**Sus scrofa Cyclin Y (CCNY)**

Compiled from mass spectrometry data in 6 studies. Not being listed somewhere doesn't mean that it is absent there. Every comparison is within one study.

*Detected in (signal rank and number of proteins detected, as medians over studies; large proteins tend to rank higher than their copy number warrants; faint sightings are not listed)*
* caudate nucleus	no. 2200 of 5100 (1 study)
* cerebral cortex	no. 2400 of 4600 (1 study)
* heart left ventricle	no. 2200 of 3500 (1 study)
* right atrium	no. 3300 of 5200 (1 study)
* lung	no. 3600 of 6100 (1 study)
* right ventricle	no. 3400 of 5000 (1 study)
* left atrium	no. 3500 of 5200 (1 study)
* pancreas	no. 4000 of 6000 (1 study)
* pancreatic ductal organoids	no. 5200 of 8300 (1 study)